## AP-2μ (Ap2m1) knockout versus control in cultured embryonic mouse neural progenitor cells

Neural progenitor cells from embryonic mouse telencephalon carrying a floxed Ap2m1 gene and a tamoxifen-inducible Cre were treated with 4-hydroxytamoxifen to delete AP-2μ, or with ethanol as a control, and analysed after three days in culture. AP-2 is the adaptor complex for clathrin-mediated endocytosis, and its μ subunit is essential for the complex. The study proposes that AP-2 also helps organise the γ-tubulin ring complex at the centrosome, so its loss impairs mitosis and proliferation of the progenitors.

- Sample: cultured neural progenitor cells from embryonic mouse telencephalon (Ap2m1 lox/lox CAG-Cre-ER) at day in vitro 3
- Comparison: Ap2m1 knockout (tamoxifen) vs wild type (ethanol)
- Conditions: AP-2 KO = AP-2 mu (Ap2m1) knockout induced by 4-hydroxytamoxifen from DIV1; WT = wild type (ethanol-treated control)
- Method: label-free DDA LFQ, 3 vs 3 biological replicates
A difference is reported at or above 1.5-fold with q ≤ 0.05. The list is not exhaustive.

Of 1606 proteins compared, 6 were higher and 4 lower in “AP-2 KO” than in “WT”.

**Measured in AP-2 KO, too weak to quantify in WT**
{"Gene": "Npc2", "Protein name": "NPC intracellular cholesterol transporter 2", "Replicates detected": "3/3"}
{"Gene": "S100a6", "Protein name": "Protein S100-A6", "Replicates detected": "3/3"}
{"Gene": "Apoe", "Protein name": "Apolipoprotein E", "Replicates detected": "3/3"}
{"Gene": "Rmnd5a", "Protein name": "E3 ubiquitin-protein ligase RMND5A", "Replicates detected": "3/3"}
{"Gene": "Cdc26", "Protein name": "Anaphase-promoting complex subunit CDC26", "Replicates detected": "3/3"}
{"Gene": "Echs1", "Protein name": "Enoyl-CoA hydratase, mitochondrial", "Replicates detected": "3/3"}

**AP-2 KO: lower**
{"Symbol": "Ncapd2", "Protein name": "Condensin complex subunit 1", "Fold change": "6.9-fold", "Same direction in": "3/3"}
{"Symbol": "Mcm5", "Protein name": "DNA replication licensing factor MCM5", "Fold change": "5.6-fold", "Same direction in": "3/3"}
{"Symbol": "Smc2", "Protein name": "Structural maintenance of chromosomes protein 2", "Fold change": "4.8-fold", "Same direction in": "2/2"}
{"Symbol": "Cand2", "Protein name": "Cullin-associated NEDD8-dissociated protein 2", "Fold change": "3.9-fold", "Same direction in": "3/3"}

Condensin subunits (Ncapd2, Smc2) and the replication licensing factor Mcm5 are lower in knockout cells, in line with the reduced proliferation and fewer S and G2/M cells seen in these cultures. Some differences may therefore reflect a shift in cell-cycle composition rather than direct effects of AP-2 loss. AP-2μ itself is only moderately lower at this early time point, and the controls were vehicle-treated rather than tamoxifen-treated Cre-negative cells.